**Homo sapiens Homeobox protein aristaless-like 4 (ALX4) [Q9H161]**

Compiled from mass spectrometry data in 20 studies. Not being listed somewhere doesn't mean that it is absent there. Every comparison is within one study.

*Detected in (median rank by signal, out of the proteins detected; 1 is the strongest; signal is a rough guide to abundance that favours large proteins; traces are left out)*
• prostate cancer cells [#3100 of 9600 (1 study)]
• MRC-5 cells (Homo sapiens with Simian adenovirus Y25 with Severe acute respiratory syndrome coronavirus 2) [#4100 of 5900 (1 study)]
• HEK293T cells [#4800 of 7600 (3 studies, 3100 to 6800)]
• HEK293 cells [#5500 of 8500 (2 studies, 5300 to 5700)]
• LPS141 cells [#5500 of 8200 (1 study)]

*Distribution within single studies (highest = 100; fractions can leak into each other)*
• SUM149PT cells 100, MDA-MB-157 cells 48, HCC38 cells 40, BT-20 cells 29, down to MCF7 cells 17
• HCC1599 cells 100, HCC2157 cells 73, HCC1937 cells 54, MDA-MB-231 cells 42, down to BT-549 cells 39

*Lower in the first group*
• human HEK293T cells; chronic heat stress 39 °C for 4 days vs 37 °C, wild type: 1.7× (n=3)
• human HEK293T cells; abasic-modified miR-34a vs negative control siRNA: 1.3× (n=5)
• human NCI-H660 cells; compound T (48 h) vs DMSO: 2.2× (n=3)
• human PANC-1 pancreatic cancer cells; RMC-7977 (168 h) vs DMSO: 2× (n=3)
• human U251 glioblastoma cells under continuous temozolomide treatment; temozolomide for 6 days vs untreated: 1.6× (n=5)
• human U251 glioblastoma cells under continuous temozolomide treatment; temozolomide for 13 days vs untreated: 1.8× (n=5)

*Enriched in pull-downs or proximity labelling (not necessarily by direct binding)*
• streptavidin pull-downs of biotinylated proteins from human HEK293T cells; N-terminal BirA-PAX3-FOXO1 proximity labelling vs BirA alone: quantified only in N-BirA PAX3-FOXO1 (n=4)
• streptavidin-bead pull-downs from human HEK293T cell lysate; nucleosome pull-down vs empty beads: quantified only in nucleosome (n=3)
• streptavidin-bead pull-downs from human HEK293T cell lysate; chromatosome (unmodified H1.2) pull-down vs empty beads: quantified only in chromatosome unmodified (n=3)
• streptavidin pull-downs of biotinylated proteins from human HEK293T cells expressing miniTurbo fusions; MAFG miniTurbo pull-down (DMSO) vs NLS-miniTurbo control: quantified only in MAFG DMSO (n=2)

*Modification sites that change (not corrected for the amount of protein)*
• K130 acetylation (Q9H161): human HAP1 cells; MS-275 (3 µM, 24 h) vs untreated: 1.5× lower (n=3)
• K130 acetylation (Q9H161): human HAP1 cells; catalytically inactive HDAC2 transgene vs wild type: 2× higher (n=3)
• K42 acetylation (Q9H161): human HAP1 cells; MS-275 (3 µM, 24 h) vs untreated: 1.7× lower (n=3)
• K42 acetylation (Q9H161): human HAP1 cells; catalytically inactive HDAC2 transgene vs wild type: 2.6× higher (n=3)
• K42 acetylation (Q9H161): human HAP1 cells; catalytically inactive HDAC3 transgene vs wild type: 2.9× higher (n=3)
• K42 acetylation (Q9H161): human HAP1 cells; HDAC2 knockout with catalytically inactive HDAC2 vs wild type: 2.3× higher (n=3)
• K42 acetylation (Q9H161): human HAP1 cells; HDAC3 knockout with catalytically inactive HDAC3 vs wild type: 1.5× lower (n=3)
• S200 phosphorylation (Q9H161): human ML-1 cells; 10% serum (10 min) vs untreated: 2.3× lower (n=4)